**Alkbh7, AlkB homolog 7, Rattus norvegicus [M0R7T2]**

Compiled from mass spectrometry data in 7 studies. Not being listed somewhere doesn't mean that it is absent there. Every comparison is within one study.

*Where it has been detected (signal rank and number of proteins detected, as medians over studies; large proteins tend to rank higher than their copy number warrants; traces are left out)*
* INS-1E cells	no. 1500 of 10000 (1 study)
* right ventricle	no. 3300 of 5300 (1 study)
* heart	no. 3600 of 6400 (3 studies, 3200 to 4600)
* kidney tubules	no. 3700 of 5900 (1 study)
* left ventricle	no. 3700 of 5400 (1 study)

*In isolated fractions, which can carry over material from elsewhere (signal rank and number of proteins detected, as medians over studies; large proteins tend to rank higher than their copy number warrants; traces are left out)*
* INS-1E cells, membranes	no. 940 of 9300 (1 study)
* INS-1E cells, nucleus	no. 1800 of 9300 (1 study)

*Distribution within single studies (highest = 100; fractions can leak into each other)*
* fractions of INS-1E cells: membranes 100, whole 70, nucleus 58

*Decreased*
* thapsigargin 200 nM (16 h) vs untreated, in rat INS-1E insulinoma cells: 1.8-fold (n=2)
* thapsigargin 200 nM (24 h) vs untreated, in rat INS-1E insulinoma cells: 2.1-fold (n=2)

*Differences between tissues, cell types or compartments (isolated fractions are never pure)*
* right atrium vs right ventricle, in heart tissue of rats: 3.3-fold lower (n=3)